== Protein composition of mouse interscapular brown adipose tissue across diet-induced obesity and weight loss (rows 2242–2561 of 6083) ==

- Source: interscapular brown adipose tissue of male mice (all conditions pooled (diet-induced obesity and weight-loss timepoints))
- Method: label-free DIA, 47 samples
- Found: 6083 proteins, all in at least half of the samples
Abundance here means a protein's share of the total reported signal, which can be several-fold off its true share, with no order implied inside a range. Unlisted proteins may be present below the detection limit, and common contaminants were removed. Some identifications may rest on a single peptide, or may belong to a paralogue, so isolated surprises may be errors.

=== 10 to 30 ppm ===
- Abhd12, Lysophosphatidylserine lipase ABHD12 [Q99LR1]
- Abraxas2, BRISC complex subunit Abraxas 2 [Q3TCJ1]
- Acbd3, Golgi resident protein GCP60 [Q8BMP6]
- Acin1, Apoptotic chromatin condensation inducer in the nucleus [Q9JIX8]
- Actr10, Actin-related protein 10 [Q9QZB7]
- Adam10, Disintegrin and metalloproteinase domain-containing protein 10 [O35598]
- Adpgk, ADP-dependent glucokinase [Q8VDL4]
- Afm, Afamin [O89020]
- Aga, N(4)-(beta-N-acetylglucosaminyl)-L-asparaginase [Q64191]
- Ahctf1, Protein ELYS [Q8CJF7]
- Alg5, Dolichyl-phosphate beta-glucosyltransferase [Q9DB25]
- Ambp, Protein AMBP [Q07456]
- Ank2, Ankyrin-2 [Q8C8R3]
- Ano6, Anoctamin-6 [Q6P9J9]
- Aox3, Aldehyde oxidase 3 [G3X982]
- Apoc3, Apolipoprotein C-III [P33622]
- Arf5, ADP-ribosylation factor 5 [P84084]
- Arhgef7, Rho guanine nucleotide exchange factor 7 [Q9ES28]
- Arpc1a, Actin-related protein 2/3 complex subunit 1A [Q9R0Q6]
- Asrgl1, Isoaspartyl peptidase/L-asparaginase [Q8C0M9]
- Atp1b1, Sodium/potassium-transporting ATPase subunit beta-1 [P14094]
- Atp2b4, Plasma membrane calcium-transporting ATPase 4 [Q6Q477]
- Atp6v0a1, V-type proton ATPase 116 kDa subunit a 1 [Q9Z1G4]
- Atp6v1d, V-type proton ATPase subunit D [P57746]
- Atxn2l, Ataxin-2-like protein [Q7TQH0]
- Bscl2, Seipin [Q9Z2E9]
- Bub3, Mitotic checkpoint protein BUB3 [Q9WVA3]
- Card19, Caspase recruitment domain-containing protein 19 [Q9D1I2]
- Casp3, Caspase-3 [P70677]
- Ccs, Copper chaperone for superoxide dismutase [Q9WU84]
- Cd9, CD9 antigen [P40240]
- Cdk17, Cyclin-dependent kinase 17 [Q8K0D0]
- Cebpzos, Protein CEBPZOS [Q8BTE5]
- Celf1, CUGBP Elav-like family member 1 [P28659]
- Celf2, CUGBP Elav-like family member 2 [Q9Z0H4]
- Cfb, Complement factor B [P04186]
- Cidea, Lipid transferase CIDEA [O70302]
- Clec3b, Tetranectin [P43025]
- Clint1, Clathrin interactor 1 [Q99KN9]
- Clns1a, Methylosome subunit pICln [Q61189]
- Cltb, Clathrin light chain B [Q6IRU5]
- Cmtm6, CKLF-like MARVEL transmembrane domain-containing protein 6 [Q9CZ69]
- Cnn1, Calponin-1 [Q08091]
- Coq10b, Coenzyme Q-binding protein COQ10 homolog B, mitochondrial [Q3THF9]
- Coro1a, Coronin-1A [O89053]
- Cox16, Cytochrome c oxidase assembly protein COX16 homolog, mitochondrial [Q9CR63]
- Crispld2, Cysteine-rich secretory protein LCCL domain-containing 2 [Q8BZQ2]
- Crot, Peroxisomal carnitine O-octanoyltransferase [Q9DC50]
- Cstf2t, Cleavage stimulation factor subunit 2 tau variant [Q8C7E9]
- Ctps2, CTP synthase 2 [P70303]
- Cul1, Cullin-1 [Q9WTX6]
- Cul3, Cullin-3 [Q9JLV5]
- Cul5, Cullin-5 [Q9D5V5]
- Cyp20a1, Cytochrome P450 20A1 [Q8BKE6]
- Cyp2b10, Cytochrome P450 2B10 [P12791]
- Dalrd3, DALR anticodon-binding domain-containing protein 3 [Q6PJN8]
- Dars2, Aspartate--tRNA ligase, mitochondrial [Q8BIP0]
- Dctn4, Dynactin subunit 4 [Q8CBY8]
- Dctn5, Dynactin subunit 5 [Q9QZB9]
- Ddx19a, ATP-dependent RNA helicase DDX19A [Q61655]
- Decr2, Peroxisomal 2,4-dienoyl-CoA reductase [(3E)-enoyl-CoA-producing] [Q9WV68]
- Dennd4c, DENN domain-containing protein 4C [A6H8H2]
- Derl2, Derlin-2 [Q8BNI4]
- Dhcr7, 7-dehydrocholesterol reductase [O88455]
- Dhrs11, Dehydrogenase/reductase SDR family member 11 [Q3U0B3]
- Dhx15, ATP-dependent RNA helicase DHX15 [O35286]
- Dhx32, Putative pre-mRNA-splicing factor ATP-dependent RNA helicase DHX32 [Q8BZS9]
- Dkc1, H/ACA ribonucleoprotein complex subunit DKC1 [Q9ESX5]
- Dnajb2, DnaJ homolog subfamily B member 2 [Q9QYI5]
- Dnajc15, DnaJ homolog subfamily C member 15 [Q78YY6]
- Dnajc7, DnaJ homolog subfamily C member 7 [Q9QYI3]
- Dolk, Dolichol kinase [Q8R2Y3]
- Ecpas, Proteasome adapter and scaffold protein ECM29 [Q6PDI5]
- Efhd2, EF-hand domain-containing protein D2 [Q9D8Y0]
- Efnb1, Ephrin-B1 [P52795]
- Eif2b2, Translation initiation factor eIF2B subunit beta [Q99LD9]
- Eif2b4, Translation initiation factor eIF2B subunit delta [Q61749]
- Eif2s3x, Eukaryotic translation initiation factor 2 subunit 3, X-linked [Q9Z0N1]
- Eif4e, Eukaryotic translation initiation factor 4E [P63073]
- Eif4e3, Eukaryotic translation initiation factor 4E type 3 [Q9DBB5]
- Elob, Elongin-B [P62869]
- Epn2, Epsin-2 [Q8CHU3]
- Eps15l1, Epidermal growth factor receptor substrate 15-like 1 [Q60902]
- Esam, Endothelial cell-selective adhesion molecule [Q925F2]
- Fam177a1, Protein FAM177A1 [Q8BR63]
- Farp2, FERM, ARHGEF and pleckstrin domain-containing protein 2 [Q91VS8]
- Fbln5, Fibulin-5 [Q9WVH9]
- Fbxo4, F-box only protein 4 [Q8CHQ0]
- Fhl3, Four and a half LIM domains protein 3 [Q9R059]
- Flot2, Flotillin-2 [Q60634]
- Fmo2, Dimethylaniline monooxygenase [N-oxide-forming] 2 [Q8K2I3]
- Fmo5, Flavin-containing monooxygenase 5 [P97872]
- Fn3k, Fructosamine-3-kinase [Q9ER35]
- Fry, Protein furry homolog [E9Q8I9]
- G3bp2, Ras GTPase-activating protein-binding protein 2 [P97379]
- Gak, Cyclin-G-associated kinase [Q99KY4]
- Galk1, Galactokinase [Q9R0N0]
- Gcat, 2-amino-3-ketobutyrate coenzyme A ligase, mitochondrial [O88986]
- Gde1, Glycerophosphodiester phosphodiesterase 1 [Q9JL56]
- Get4, Golgi to ER traffic protein 4 homolog [Q9D1H7]
- Ggt5, Glutathione hydrolase 5 proenzyme [Q9Z2A9]
- Gimap4, GTPase IMAP family member 4 [Q99JY3]
- Glg1, Golgi apparatus protein 1 [Q61543]
- Glrx2, Glutaredoxin-2, mitochondrial [Q923X4]
- Gng7, Guanine nucleotide-binding protein G(I)/G(S)/G(O) subunit gamma-7 [Q61016]
- Gnpat, Dihydroxyacetone phosphate acyltransferase [P98192]
- Gnpda1, Glucosamine-6-phosphate deaminase 1 [O88958]
- Gorasp2, Golgi reassembly-stacking protein 2 [Q99JX3]
- Gosr1, Golgi SNAP receptor complex member 1 [O88630]
- Gtf3c4, General transcription factor 3C polypeptide 4 [Q8BMQ2]
- Gtpbp1, GTP-binding protein 1 [O08582]
- Gusb, Beta-glucuronidase [P12265]
- H1-1, Histone H1.1 [P43275]
- H2-K1, H-2 class I histocompatibility antigen, K-B alpha chain [P01901]
- Hbb-bh1, Hemoglobin subunit beta-H1 [P04444]
- Hnrnph2, Heterogeneous nuclear ribonucleoprotein H2 [P70333]
- Hnrnpll, Heterogeneous nuclear ribonucleoprotein L-like [Q921F4]
- Hnrnpul1, Heterogeneous nuclear ribonucleoprotein U-like protein 1 [Q8VDM6]
- Hook3, Protein Hook homolog 3 [Q8BUK6]
- Hras, GTPase HRas [Q61411]
- Hsbp1, Heat shock factor-binding protein 1 [Q9CQZ1]
- Hspb8, Heat shock protein beta-8 [Q9JK92]
- Ifitm2, Interferon-induced transmembrane protein 2 [Q99J93]
- Igkv6-17, Immunoglobulin kappa chain variable 6-17 [P01633]
- Ilf3, Interleukin enhancer-binding factor 3 [Q9Z1X4]
- Ilvbl, 2-hydroxyacyl-CoA lyase 2 [Q8BU33]
- Inhca, Inhibitor of carbonic anhydrase [Q9DBD0]
- Inmt, Indolethylamine N-methyltransferase [P40936]
- Ipo9, Importin-9 [Q91YE6]
- Itih2, Inter-alpha-trypsin inhibitor heavy chain H2 [Q61703]
- Itpr3, Inositol 1,4,5-trisphosphate-gated calcium channel ITPR3 [P70227]
- Jagn1, Protein jagunal homolog 1 [Q5XKN4]
- Kank2, KN motif and ankyrin repeat domain-containing protein 2 [Q8BX02]
- Kank3, KN motif and ankyrin repeat domain-containing protein 3 [Q9Z1P7]
- Lama5, Laminin subunit alpha-5 [Q61001]
- Lancl2, LanC-like protein 2 [Q9JJK2]
- Lclat1, Lysocardiolipin acyltransferase 1 [Q3UN02]
- Lims2, LIM and senescent cell antigen-like-containing domain protein 2 [Q91XD2]
- Lonp2, Lon protease homolog 2, peroxisomal [Q9DBN5]
- Lrrc57, Leucine-rich repeat-containing protein 57 [Q9D1G5]
- Lsm12, Protein LSM12 [Q9D0R8]
- Lsm2, U6 snRNA-associated Sm-like protein LSm2 [O35900]
- Lsm4, U6 snRNA-associated Sm-like protein LSm4 [Q9QXA5]
- Lsm6, U6 snRNA-associated Sm-like protein LSm6 [P62313]
- Lss, Lanosterol synthase [Q8BLN5]
- Ltn1, E3 ubiquitin-protein ligase listerin [Q6A009]
- Luc7l2, Putative RNA-binding protein Luc7-like 2 [Q7TNC4]
- Magoh, Protein mago nashi homolog [P61327]
- Magt1, Dolichyl-diphosphooligosaccharide--protein glycosyltransferase subunit MAGT1 [Q9CQY5]
- Map3k5, Mitogen-activated protein kinase kinase kinase 5 [O35099]
- Mapk9, Mitogen-activated protein kinase 9 [Q9WTU6]
- Mbnl1, Muscleblind-like protein 1 [Q9JKP5]
- Mcfd2, Multiple coagulation factor deficiency protein 2 homolog [Q8K5B2]
- Med12l, Mediator of RNA polymerase II transcription subunit 12-like protein [Q8BQM9]
- Metap1, Methionine aminopeptidase 1 [Q8BP48]
- Mff, Mitochondrial fission factor [Q6PCP5]
- Mix23, Protein MIX23 [Q8R3Q6]
- Mmgt1, ER membrane protein complex subunit 5 [Q8K273]
- Mob2, MOB kinase activator 2 [Q8VI63]
- Mri1, Methylthioribose-1-phosphate isomerase [Q9CQT1]
- Mrpl32, Large ribosomal subunit protein bL32m [Q9DCI9]
- Mrpl38, Large ribosomal subunit protein mL38 [Q8K2M0]
- Mrpl51, Large ribosomal subunit protein mL51 [Q9CPY1]
- Mrpl53, Large ribosomal subunit protein mL53 [Q9D1H8]
- Mrps11, Small ribosomal subunit protein uS11m [Q9DCA2]
- Mrrf, Ribosome-recycling factor, mitochondrial [Q9D6S7]
- Mtatp8, ATP synthase F(0) complex subunit 8 [P03930]
- Mtpap, Poly(A) RNA polymerase, mitochondrial [Q9D0D3]
- Mtrex, Exosome RNA helicase MTR4 [Q9CZU3]
- Myl10, Myosin regulatory light chain 10 [Q62082]
- Myo1f, Unconventional myosin-If [P70248]
- Naa25, N-alpha-acetyltransferase 25, NatB auxiliary subunit [Q8BWZ3]
- Nat8l, N-acetylaspartate synthetase [Q3UGX3]
- Ncor1, Nuclear receptor corepressor 1 [Q60974]
- Necap2, Adaptin ear-binding coat-associated protein 2 [Q9D1J1]
- Nek7, Serine/threonine-protein kinase Nek7 [Q9ES74]
- Nhlrc2, NHL repeat-containing protein 2 [Q8BZW8]
- Nlrx1, NLR family member X1 [Q3TL44]
- Nme3, Nucleoside diphosphate kinase 3 [Q9WV85]
- Nop56, Nucleolar protein 56 [Q9D6Z1]
- Npc2, NPC intracellular cholesterol transporter 2 [Q9Z0J0]
- Nsun2, RNA cytosine C(5)-methyltransferase NSUN2 [Q1HFZ0]
- Nt5c, 5'(3')-deoxyribonucleotidase, cytosolic type [Q9JM14]
- Nt5c3a, Cytosolic 5'-nucleotidase 3A [Q9D020]
- Nubpl, Iron-sulfur cluster transfer protein NUBPL [Q9CWD8]
- Nudt21, Cleavage and polyadenylation specificity factor subunit 5 [Q9CQF3]
- Numa1, Nuclear mitotic apparatus protein 1 [E9Q7G0]
- Nutf2, Nuclear transport factor 2 [P61971]
- Ogt, UDP-N-acetylglucosamine--peptide N-acetylglucosaminyltransferase 110 kDa subunit [Q8CGY8]
- Oma1, Metalloendopeptidase OMA1, mitochondrial [Q9D8H7]
- Orm1, Alpha-1-acid glycoprotein 1 [Q60590]
- Osbpl11, Oxysterol-binding protein-related protein 11 [Q8CI95]
- Osbpl1a, Oxysterol-binding protein-related protein 1 [Q91XL9]
- Osgep, tRNA N6-adenosine threonylcarbamoyltransferase [Q8BWU5]
- P01654, Ig kappa chain V-III region PC 2880/PC 1229
- Parvb, Beta-parvin [Q9ES46]
- Pde2a, cGMP-dependent 3',5'-cyclic phosphodiesterase [Q922S4]
- Pdlim3, PDZ and LIM domain protein 3 [O70209]
- Pdpr, Pyruvate dehydrogenase phosphatase regulatory subunit, mitochondrial [Q7TSQ8]
- Pex14, Peroxisomal membrane protein PEX14 [Q9R0A0]
- Pfas, Phosphoribosylformylglycinamidine synthase [Q5SUR0]
- Pfdn1, Prefoldin subunit 1 [Q9CWM4]
- Pfn2, Profilin-2 [Q9JJV2]
- Phkb, Phosphorylase b kinase regulatory subunit beta [Q7TSH2]
- Pi4ka, Phosphatidylinositol 4-kinase alpha [E9Q3L2]
- Pigs, GPI-anchor transamidase component PIGS [Q6PD26]
- Pkn1, Serine/threonine-protein kinase N1 [P70268]
- Plin2, Perilipin-2 [P43883]
- Plpp3, Phospholipid phosphatase 3 [Q99JY8]
- Pm20d2, Xaa-Arg dipeptidase [A3KG59]
- Pon1, Serum paraoxonase/arylesterase 1 [P52430]
- Ppm1f, Protein phosphatase 1F [Q8CGA0]
- Ppp1r3a, Protein phosphatase 1 regulatory subunit 3A [Q99MR9]
- Ppp5c, Serine/threonine-protein phosphatase 5 [Q60676]
- Prdx4, Peroxiredoxin-4 [O08807]
- Prg2, Bone marrow proteoglycan [Q61878]
- Prkar2a, cAMP-dependent protein kinase type II-alpha regulatory subunit [P12367]
- Prpf40a, Pre-mRNA-processing factor 40 homolog A [Q9R1C7]
- Prx, Periaxin [O55103]
- Psmd5, 26S proteasome non-ATPase regulatory subunit 5 [Q8BJY1]
- Psme3, Proteasome activator complex subunit 3 [P61290]
- Ptp4a1, Protein tyrosine phosphatase type IVA 1 [Q63739]
- Puf60, Poly(U)-binding-splicing factor PUF60 [Q3UEB3]
- Pxdn, Peroxidasin homolog [Q3UQ28]
- Qrsl1, Glutamyl-tRNA(Gln) amidotransferase subunit A, mitochondrial [Q9CZN8]
- Rab3d, Ras-related protein Rab-3D [P35276]
- Rab5if, GEL complex subunit OPTI [Q9CQT9]
- Rabif, Guanine nucleotide exchange factor MSS4 [Q91X96]
- Rasip1, Ras-interacting protein 1 [Q3U0S6]
- Rbbp4, Histone-binding protein RBBP4 [Q60972]
- Rbms1, RNA-binding motif, single-stranded-interacting protein 1 [Q91W59]
- Rbx1, E3 ubiquitin-protein ligase RBX1 [P62878]
- Rer1, Protein RER1 [Q9CQU3]
- Retn, Resistin [Q99P87]
- Rgcc, Regulator of cell cycle RGCC [Q9DBX1]
- Rnaset2a/Rnaset2b, Ribonuclease T2-A [C0HKG5]
- Rpp25l, Ribonuclease P protein subunit p25-like protein [Q99JH1]
- Sae1, SUMO-activating enzyme subunit 1 [Q9R1T2]
- Sardh, Sarcosine dehydrogenase, mitochondrial [Q99LB7]
- Sarnp, SAP domain-containing ribonucleoprotein [Q9D1J3]
- Scamp1, Secretory carrier-associated membrane protein 1 [Q8K021]
- Sco1, Protein SCO1 homolog, mitochondrial [Q5SUC9]
- Scrn2, Secernin-2 [Q8VCA8]
- Sdhaf1, Succinate dehydrogenase assembly factor 1, mitochondrial [Q3U276]
- Seh1l, Nucleoporin SEH1 [Q8R2U0]
- Selenoo, Protein adenylyltransferase SelO, mitochondrial [Q9DBC0]
- Sephs1, Selenide, water dikinase 1 [Q8BH69]
- Sf1, Splicing factor 1 [Q64213]
- Sf3b1, Splicing factor 3B subunit 1 [Q99NB9]
- Sfxn2, Sideroflexin-2 [Q925N2]
- Sfxn3, Sideroflexin-3 [Q91V61]
- Sigmar1, Sigma non-opioid intracellular receptor 1 [O55242]
- Slc6a2, Sodium-dependent noradrenaline transporter [O55192]
- Snap23, Synaptosomal-associated protein 23 [O09044]
- Snf8, Vacuolar-sorting protein SNF8 [Q9CZ28]
- Snrnp200, U5 small nuclear ribonucleoprotein 200 kDa helicase [Q6P4T2]
- Snrpa, U1 small nuclear ribonucleoprotein A [Q62189]
- Snrpa1, U2 small nuclear ribonucleoprotein A' [P57784]
- Snrpd2, Small nuclear ribonucleoprotein Sm D2 [P62317]
- Sntb2, Beta-2-syntrophin [Q61235]
- Snx12, Sorting nexin-12 [O70493]
- Snx6, Sorting nexin-6 [Q6P8X1]
- Sorcs2, VPS10 domain-containing receptor SorCS2 [Q9EPR5]
- Srp68, Signal recognition particle subunit SRP68 [Q8BMA6]
- Srrt, Serrate RNA effector molecule homolog [Q99MR6]
- Srsf6, Serine/arginine-rich splicing factor 6 [Q3TWW8]
- Steap3, Metalloreductase STEAP3 [Q8CI59]
- Stk24, Serine/threonine-protein kinase 24 [Q99KH8]
- Strn3, Striatin-3 [Q9ERG2]
- Stx6, Syntaxin-6 [Q9JKK1]
- Stxbp1, Syntaxin-binding protein 1 [O08599]
- Stxbp3, Syntaxin-binding protein 3 [Q60770]
- Sypl1, Synaptophysin-like protein 1 [O09117]
- Tamm41, Phosphatidate cytidylyltransferase, mitochondrial [Q3TUH1]
- Tars3, Threonine--tRNA ligase 2, cytoplasmic [Q8BLY2]
- Tax1bp3, Tax1-binding protein 3 [Q9DBG9]
- Tbc1d4, TBC1 domain family member 4 [Q8BYJ6]
- Tbca, Tubulin-specific chaperone A [P48428]
- Tbcb, Tubulin-folding cofactor B [Q9D1E6]
- Tcea1, Transcription elongation factor A protein 1 [P10711]
- Tfrc, Transferrin receptor protein 1 [Q62351]
- Thnsl2, Threonine synthase-like 2 [Q80W22]
- Tigar, Fructose-2,6-bisphosphatase TIGAR [Q8BZA9]
- Timm10b, Mitochondrial import inner membrane translocase subunit Tim10 B [Q9WV96]
- Tjp2, Tight junction protein 2 [Q9Z0U1]
- Tkfc, Triokinase/FMN cyclase [Q8VC30]
- Tmem223, Transmembrane protein 223 [Q9CQE2]
- Tmem256, Transmembrane protein 256 [Q5F285]
- Tmem38b, Trimeric intracellular cation channel type B [Q9DAV9]
- Tmod1, Tropomodulin-1 [P49813]
- Tmsb10, Thymosin beta-10 [Q6ZWY8]
- Tom1, Target of Myb1 membrane trafficking protein [O88746]
- Top1, DNA topoisomerase 1 [Q04750]
- Top2b, DNA topoisomerase 2-beta [Q64511]
- Tppp, Tubulin polymerization-promoting protein [Q7TQD2]
- Tra2b, Transformer-2 protein homolog beta [P62996]
- Trabd, TraB domain-containing protein [Q99JY4]
- Trappc2, Trafficking protein particle complex subunit 2 [Q9CQP2]
- Trappc2l, Trafficking protein particle complex subunit 2-like protein [Q9JME7]
- Trappc5, Trafficking protein particle complex subunit 5 [Q9CQA1]
- Trmt112, Multifunctional methyltransferase subunit TRM112-like protein [Q9DCG9]
- Trmu, Mitochondrial tRNA-specific 2-thiouridylase 1 [Q9DAT5]
- Tsg101, Tumor susceptibility gene 101 protein [Q61187]
- Tsnax, Translin-associated protein X [Q9QZE7]
- Tspan4, Tetraspanin-4 [Q9DCK3]
- Tstd3, Thiosulfate sulfurtransferase/rhodanese-like domain-containing protein 3 [Q9D0B5]
- Txndc5, Thioredoxin domain-containing protein 5 [Q91W90]
- Uba3, NEDD8-activating enzyme E1 catalytic subunit [Q8C878]
- Ubl4a, Ubiquitin-like protein 4A [P21126]
- Uchl5, Ubiquitin carboxyl-terminal hydrolase isozyme L5 [Q9WUP7]
- Ufsp2, Ufm1-specific protease 2 [Q99K23]
- Uqcc4, Ubiquinol-cytochrome c reductase complex assembly factor 4 [Q6RUT7]
- Uqcc5, Ubiquinol-cytochrome c reductase complex assembly factor 5 [Q8C1Q6]
- Usp24, Ubiquitin carboxyl-terminal hydrolase 24 [B1AY13]
- Vac14, Protein VAC14 homolog [Q80WQ2]
- Vars2, Valine--tRNA ligase, mitochondrial [Q3U2A8]
- Vldlr, Very low-density lipoprotein receptor [P98156]
- Wfikkn1, WAP, Kazal, immunoglobulin, Kunitz and NTR domain-containing protein 1 [Q8R0S6]
- Yars2, Tyrosine--tRNA ligase, mitochondrial [Q8BYL4]
- Yes1, Tyrosine-protein kinase Yes [Q04736]